== ATL2 (Atlastin GTPase 2) in Sus scrofa ==

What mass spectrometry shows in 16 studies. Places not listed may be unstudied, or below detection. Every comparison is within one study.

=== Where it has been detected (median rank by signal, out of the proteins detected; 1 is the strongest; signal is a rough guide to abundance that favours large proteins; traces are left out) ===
- jejunum | #850 of 3500 (1 study)
- ileum | #1000 of 3300 (1 study)
- pancreatic ductal organoids | #1700 of 8300 (1 study)
- duodenum | #1400 of 3500 (1 study)
- cecum | #1500 of 3500 (1 study)
- left ventricle | #1800 of 5000 (1 study)
- right ventricle | #1800 of 5000 (1 study)
- left atrium | #1900 of 5200 (1 study)
- fermented sausage (Sus scrofa with Lactococcus lactis) | #1200 of 1900 (1 study)
- stomach pylorus | #1500 of 3000 (1 study)
- right atrium | #2100 of 5200 (1 study)
- distal colon | #1700 of 3200 (1 study)
- caudate nucleus | #2200 of 5100 (1 study)
- granulosa cells | #2000 of 4300 (1 study)
- proximal colon | #1900 of 3500 (1 study)
- skeletal muscle | #1900 of 3000 (1 study)
- longissimus dorsi muscle | #2500 of 5100 (1 study)
- liver | #2700 of 5600 (1 study)
- pancreas | #3000 of 6500 (2 studies, 2400 to 3600)
- anterior pituitary cells | #3000 of 6400 (1 study)
- pituitary gland | #3000 of 6400 (1 study)
- heart left ventricle | #2300 of 3500 (1 study)
- endometrium | #2800 of 5100 (1 study)
- cerebral cortex | #2700 of 4600 (1 study)
- lung | #3400 of 6100 (1 study)

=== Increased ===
- 6 months vs 0 months old, large-body Lijiang pigs — longissimus dorsi muscle of large-body Lijiang pigs — 3.1× (n=3)
- 6 months vs 0 months old, small-body Lijiang pigs — longissimus dorsi muscle of small-body Lijiang pigs — 2.3× (n=3)